## Proteins in the 45–60% sucrose fraction of Plasmodium falciparum gametocyte lysate (rows 1–191 of 1720)

Saponin-released mature gametocytes of the malaria parasite Plasmodium falciparum were lysed by nitrogen cavitation and fractionated on a discontinuous sucrose gradient. This page covers the densest band, collected at the 45–60% interface. Digitonin-solubilized proteins were separated as native complexes by clear native gel electrophoresis, and the amounts were summed over all slices.

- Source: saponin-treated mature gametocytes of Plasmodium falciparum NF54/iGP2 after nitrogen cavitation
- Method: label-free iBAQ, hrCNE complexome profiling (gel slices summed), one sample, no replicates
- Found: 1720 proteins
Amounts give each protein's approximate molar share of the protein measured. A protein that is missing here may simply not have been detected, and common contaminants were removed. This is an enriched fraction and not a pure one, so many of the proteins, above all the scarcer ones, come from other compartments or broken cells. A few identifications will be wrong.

| gene | protein name | abundance (%) |
| --- | --- | --- |
| Pfs16 | Parasitophorous vacuole membrane protein S16 | 10 |
| PF3D7_0917900 | Heat shock protein 70 | 5.5 |
| PF3D7_1222300 | Endoplasmin, putative | 4 |
| PFS230 | Gametocyte surface protein P230 | 2.7 |
| PF3D7_0827900 | Protein disulfide-isomerase | 2.6 |
| PF3D7_1324900 | L-lactate dehydrogenase | 1.9 |
| PF3D7_1037300 | ADP/ATP translocase | 1.8 |
| PF45/48 | Gametocyte surface protein P45/48 | 1.8 |
| PF3D7_1462800 | Glyceraldehyde-3-phosphate dehydrogenase | 1.6 |
| PF3D7_0109100 | LCCL domain-containing protein | 1.5 |
| PF10_0084 | Tubulin beta chain | 1.4 |
| PF3D7_1475500 | LCCL domain-containing protein | 1.3 |
| PF3D7_0903700 | Tubulin alpha chain | 1.3 |
| PF3D7_1302100 | Gamete antigen 27/25 | 1.2 |
| AQP | Aquaglyceroporin | 1.2 |
| PF3D7_1407000 | LCCL/lectin adhesive-like protein 1 | 1.2 |
| PF3D7_1203700 | Nucleosome assembly protein | 1.1 |
| PF14_0257 | Acidic leucine-rich nuclear phosphoprotein 32-related protein | 1.1 |
| PF3D7_1451600 | LCCL domain-containing protein | 1 |
| PF3D7_0306400 | Glycerol-3-phosphate dehydrogenase | 0.97 |
| PF3D7_1455800 | LCCL domain-containing protein | 0.94 |
| PF3D7_1352500 | Thioredoxin-related protein, putative | 0.93 |
| PF3D7_1038000.1 | Antigen UB05 | 0.91 |
| PF3D7_1237700 | DUF4149 domain-containing protein | 0.85 |
| PF3D7_1115600 | Peptidyl-prolyl cis-trans isomerase | 0.71 |
| PF3D7_1357000 | Elongation factor 1-alpha | 0.7 |
| PF3D7_1457000 | Signal peptide peptidase | 0.69 |
| PF3D7_1031000 | Ookinete surface protein P25 | 0.66 |
| PF3D7_1439400 | Cytochrome b-c1 complex subunit Rieske, putative | 0.64 |
| PF3D7_0519200 | V-type proton ATPase proteolipid subunit | 0.61 |
| PF3D7_0818900 | Heat shock protein 70 | 0.61 |
| PF3D7_0523100 | Mitochondrial-processing peptidase subunit alpha, putative | 0.55 |
| PF3D7_0933600 | Mitochondrial-processing peptidase subunit beta, putative | 0.55 |
| PF3D7_1432100 | Voltage-dependent anion-selective channel protein, putative | 0.55 |
| PF3D7_1453700 | HSP90 co-chaperone p23 | 0.54 |
| PF3D7_1129000 | Spermidine synthase | 0.52 |
| PF3D7_0721700 | Secreted ookinete protein, putative | 0.52 |
| 14-3-3I | 14-3-3 protein I | 0.5 |
| PF3D7_1016900 | Early transcribed membrane protein 10.3 | 0.49 |
| PF3D7_1449000 | Gamete egress and sporozoite traversal protein, putative | 0.48 |
| PF3D7_1344200 | Endoplasmic reticulum chaperone GRP170 | 0.47 |
| PF3D7_1426500 | ABC transporter G family member 2 | 0.45 |
| HT1 | Hexose transporter 1 | 0.45 |
| PF3D7_1129900 | Major facilitator superfamily-related transporter, putative | 0.45 |
| PF3D7_1011000 | Inner membrane complex sub-compartment protein 1 | 0.44 |
| ALBA1 | DNA/RNA-binding protein ALBA1 | 0.43 |
| PF3D7_1012300 | Cytochrome b-c1 complex subunit 7, putative | 0.42 |
| PF3D7_0106300 | Calcium-transporting ATPase | 0.39 |
| PF3D7_1015600 | Heat shock protein 60 | 0.38 |
| PF3D7_0903200 | Ras-related protein RAB7 | 0.36 |
| PFS47 | Female gametocyte surface protein P47 | 0.36 |
| PF3D7_1358700 | YOP1-like protein, putative | 0.35 |
| PF3D7_1326000 | Uncharacterized protein | 0.34 |
| VIT | Vacuolar iron transporter | 0.34 |
| PMIV | Plasmepsin IV | 0.34 |
| NT1 | Nucleoside transporter 1 | 0.33 |
| PF3D7_0722700 | Uncharacterized protein | 0.31 |
| PF3D7_0713700 | Transmembrane protein | 0.31 |
| PF3D7_0513000 | Uncharacterized protein | 0.3 |
| PF3D7_0512600 | Ras-related protein Rab-1B | 0.3 |
| PF3D7_0730900 | EMP1-trafficking protein | 0.29 |
| ALBA4 | DNA/RNA-binding protein ALBA4 | 0.28 |
| PF3D7_0527500 | Hsc70-interacting protein | 0.27 |
| PF3D7_1320600 | Ras-related protein Rab-11A | 0.26 |
| MSP1 | Merozoite surface protein 1 | 0.26 |
| PF3D7_1215000 | Thioredoxin peroxidase 2 | 0.25 |
| ERC | Endoplasmic reticulum-resident calcium binding protein | 0.25 |
| PF3D7_1346100 | Protein transport protein SEC61 subunit alpha | 0.25 |
| PF3D7_1144900 | Ras-related protein Rab-6 | 0.24 |
| PF3D7_1439800 | Vesicle-associated membrane protein, putative | 0.23 |
| PF3D7_0919100 | DnaJ protein, putative | 0.23 |
| PF3D7_1312600 | 2-oxoisovalerate dehydrogenase subunit alpha | 0.23 |
| PF3D7_1365900 | Ubiquitin-60S ribosomal protein L40 | 0.22 |
| PF3D7_0622600 | Cytochrome b-c1 complex subunit 9, putative | 0.22 |
| PF3D7_1202200 | Mitochondrial phosphate carrier protein | 0.21 |
| PF3D7_1126200 | 40S ribosomal protein S18, putative | 0.21 |
| PF3D7_1464700 | V-type proton ATPase subunit | 0.2 |
| PF3D7_1303200.1 | SNARE protein, putative | 0.2 |
| PF3D7_1218800 | Secreted ookinete protein, putative | 0.2 |
| PF3D7_1456800 | H(+)-exporting diphosphatase | 0.19 |
| PF3D7_0215000 | Acyl-CoA synthetase | 0.19 |
| PF3D7_1451100 | Elongation factor 2 | 0.19 |
| PF3D7_1250100 | Osmiophilic body protein G377 | 0.19 |
| PF3D7_1117300 | Uncharacterized protein | 0.19 |
| PF3D7_1105100 | Histone H2B | 0.18 |
| PF3D7_1002900 | Uncharacterized protein | 0.18 |
| ACT1 | Actin-1 | 0.18 |
| PF3D7_1438900 | Thioredoxin peroxidase 1 | 0.18 |
| PF3D7_1134000 | Heat shock protein 70 | 0.18 |
| PF3D7_0806800 | V-type proton ATPase subunit a, putative | 0.18 |
| PF3D7_0809250 | Uncharacterized protein | 0.18 |
| coxI | Cytochrome b | 0.18 |
| PF3D7_0523000 | Multidrug resistance protein 1 | 0.17 |
| PF3D7_1231100 | Ras-related protein Rab-2 | 0.17 |
| PF3D7_1216500 | Male development gene 1 | 0.17 |
| PF3D7_0316700 | Protein YOP1, putative | 0.17 |
| GAP45 | Glideosome-associated protein 45 | 0.17 |
| PF3D7_0714000 | Histone H2B | 0.17 |
| PF3D7_1011500 | Uncharacterized protein | 0.17 |
| PF3D7_1330400.1 | ER lumen protein retaining receptor 1, putative | 0.17 |
| PF3D7_0320900 | Histone H2A | 0.17 |
| M1AAP | Aminopeptidase N | 0.17 |
| PF3D7_1439600 | Cytochrome c oxidase subunit ApiCOX26, putative | 0.17 |
| SPC25 | Signal peptidase complex subunit 2 | 0.16 |
| PF3D7_1462700 | Cytochrome c1, putative | 0.16 |
| PF3D7_1429600 | Endoplasmic reticulum transmembrane protein | 0.16 |
| PF3D7_1434800 | Mitochondrial acidic protein MAM33, putative | 0.16 |
| PF3D7_1105800 | Uncharacterized protein | 0.16 |
| FLN | Falcilysin | 0.16 |
| PF3D7_0919000 | Nucleosome assembly protein | 0.16 |
| AK1 | Adenylate kinase 1 | 0.15 |
| PF3D7_1354400 | V-type proton ATPase 21 kDa proteolipid subunit, putative | 0.15 |
| vapA | V-type proton ATPase catalytic subunit A | 0.15 |
| PF3D7_0513700 | Secreted ookinete protein, putative | 0.15 |
| PF3D7_0504600 | 2-oxoisovalerate dehydrogenase subunit beta, mitochondrial, putative | 0.14 |
| PF3D7_0912400 | Alkaline phosphatase, putative | 0.14 |
| PF3D7_0708400 | Heat shock protein 90 | 0.14 |
| PF3D7_1345300 | Uncharacterized protein | 0.14 |
| PF3D7_1318800 | Translocation protein SEC63, putative | 0.14 |
| PF3D7_1474600 | Vacuole membrane protein 1, putative | 0.14 |
| PF3D7_1038900 | Esterase, putative | 0.14 |
| GAP50 | Glideosome-associated protein 50 | 0.13 |
| PF3D7_0406100 | Vacuolar proton pump subunit B | 0.13 |
| PF3D7_0303700 | Dihydrolipoamide acetyltransferase component of pyruvate dehydrogenase complex | 0.13 |
| ATP4 | P-type sodium-transporting ATPase4 | 0.13 |
| PF3D7_1416500 | Glutamate dehydrogenase | 0.13 |
| OAT | Ornithine aminotransferase | 0.13 |
| PF3D7_0914700 | Major facilitator superfamily-related transporter, putative | 0.13 |
| PF3D7_0532100 | Early transcribed membrane protein 5 | 0.13 |
| PF3D7_0821800 | Protein transport protein Sec61 subunit beta | 0.13 |
| PF3D7_0423500 | Glideosome associated protein with multiple membrane spans 2 | 0.13 |
| FBPA | Fructose-bisphosphate aldolase | 0.12 |
| PF3D7_1333000 | 20 kDa chaperonin | 0.12 |
| PF3D7_0309100 | Uncharacterized protein | 0.12 |
| PF3D7_0819600 | Ubiquitin-like domain-containing protein | 0.12 |
| PF3D7_0626700 | ATPase | 0.12 |
| PF3D7_0915700 | Cytochrome c oxidase subunit ApiCOX30, putative | 0.11 |
| PF3D7_0616800 | Malate:quinone oxidoreductase | 0.11 |
| PF3D7_1235700 | ATP synthase subunit beta | 0.11 |
| SEC11 | Signal peptidase complex catalytic subunit SEC11 | 0.11 |
| PMIII | Plasmepsin III | 0.11 |
| PF3D7_0306000 | Uncharacterized protein | 0.11 |
| PF3D7_1121600 | Exported protein 1 | 0.11 |
| PF3D7_0919400 | Protein disulfide isomerase | 0.1 |
| PF3D7_1410400 | Rhoptry-associated protein 1 | 0.1 |
| PF3D7_0626800 | Pyruvate kinase | 0.1 |
| RPS3A | Small ribosomal subunit protein eS1 | 0.1 |
| PF3D7_1118900 | Uncharacterized protein | 0.1 |
| PF3D7_1335100 | Merozoite surface protein 7 | 0.1 |
| PF3D7_0422300 | Tubulin alpha chain | 0.1 |
| PF3D7_0316600 | Formate-nitrite transporter | 0.1 |
| PF3D7_1127600 | CRAL/TRIO domain-containing protein, putative | 0.1 |
| PF3D7_0416800 | Small GTP-binding protein sar1 | 0.099 |
| PF3D7_0817800 | Uncharacterized protein | 0.096 |
| PF3D7_1438100 | Translocation protein SEC62 | 0.096 |
| ENO | Enolase | 0.093 |
| PF3D7_1117700 | GTP-binding nuclear protein | 0.093 |
| PF3D7_1021600 | Deoxyribose-phosphate aldolase | 0.093 |
| ALBA3 | Endonuclease ALBA3 | 0.093 |
| PF3D7_0508200 | Longevity-assurance (LAG1) protein, putative | 0.091 |
| ERD2 | ER lumen protein-retaining receptor | 0.09 |
| PF3D7_1104400 | Thioredoxin-like mero protein | 0.09 |
| PF3D7_1137300 | CLPTM1 domain-containing protein, putative | 0.09 |
| PF3D7_1130200 | 60S acidic ribosomal protein P0 | 0.09 |
| MAL3P3.19 | Large ribosomal subunit protein P2 | 0.089 |
| PF3D7_0904400 | Signal peptidase complex subunit 3, putative | 0.088 |
| PF3D7_1430900 | Cytochrome c oxidase subunit 2, putative | 0.087 |
| PF3D7_1003100 | Uncharacterized protein | 0.087 |
| PF3D7_1323200 | V-type proton ATPase subunit G, putative | 0.087 |
| PF3D7_1340800 | Mitochondrial pyruvate carrier | 0.086 |
| PF3D7_0708700 | Cg8 protein | 0.085 |
| PF3D7_1471100 | Exported protein 2 | 0.084 |
| PF3D7_1410700 | Uncharacterized protein | 0.084 |
| PF3D7_0934500 | V-type proton ATPase subunit E, putative | 0.083 |
| PF3D7_1350100 | Lysine--tRNA ligase | 0.083 |
| ARF1 | ADP-ribosylation factor 1 | 0.082 |
| PF3D7_1125600 | Uncharacterized protein | 0.082 |
| PF3D7_0913200 | Elongation factor 1-beta | 0.082 |
| PF3D7_0501600 | Rhoptry-associated protein 2 | 0.082 |
| PMI | Plasmepsin I | 0.082 |
| PF3D7_1022900 | CDGSH iron-sulfur domain-containing protein, putative | 0.081 |
| PF3D7_0306500 | Cytochrome c oxidase subunit ApiCOX35, putative | 0.081 |
| PF3D7_0927800 | Cytochrome c oxidase subunit 5B, putative | 0.08 |
| PF3D7_1339400 | Cytochrome c oxidase subunit ApiCOX14, putative | 0.08 |
| PF3D7_1325200 | L-lactate dehydrogenase | 0.08 |
| M18AAP | Aspartyl aminopeptidase | 0.077 |
| PF3D7_1232300 | Cytochrome b5, putative | 0.077 |
| PF3D7_0613100 | Dolichol phosphate-mannose biosynthesis regulatory protein | 0.076 |
| PF3D7_1465000 | Cytochrome c oxidase subunit ApiCOX25, putative | 0.075 |
| PF3D7_1028700 | Merozoite TRAP-like protein | 0.074 |
| PF3D7_1108400 | Casein kinase 2, alpha subunit | 0.074 |

ER chaperones (HSP70, endoplasmin, protein disulfide-isomerase, GRP170) rank near the top, along with the gametocyte surface antigens P230, P45/48 and P47. The gametocyte LCCL-domain protein family is prominent, with five members in the upper ranks. Mitochondrial proteins such as the Rieske subunit, the processing peptidase and the ADP/ATP translocase are also present, which shows that this band is a mixed membrane fraction and not a pure organelle.